Title: Rattus norvegicus Dgcr8 Microprocessor complex subunit DGCR8

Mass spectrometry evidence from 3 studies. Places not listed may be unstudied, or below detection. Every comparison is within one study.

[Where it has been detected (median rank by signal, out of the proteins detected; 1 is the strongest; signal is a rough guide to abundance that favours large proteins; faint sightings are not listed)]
heart primordium — rank 2400 of 7200 (1 study)
R28 cells — rank 2100 of 4200 (1 study)
primitive heart tube — rank 2800 of 7100 (1 study)
INS-1E cells — rank 5100 of 10000 (1 study)

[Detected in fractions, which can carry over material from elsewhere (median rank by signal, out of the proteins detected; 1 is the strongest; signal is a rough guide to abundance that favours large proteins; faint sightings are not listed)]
INS-1E cells, nucleus — rank 1900 of 9300 (1 study)

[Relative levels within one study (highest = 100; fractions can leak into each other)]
fractions of INS-1E cells: nucleus 100, membranes 22, whole 17, cytoplasm 5

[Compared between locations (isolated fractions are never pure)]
Rattus norvegicus INS-1E cells | cytoplasm vs total lysate | 4.1× lower (n=3)
Rattus norvegicus INS-1E cells | nucleus vs total lysate | 5.5× higher (n=3)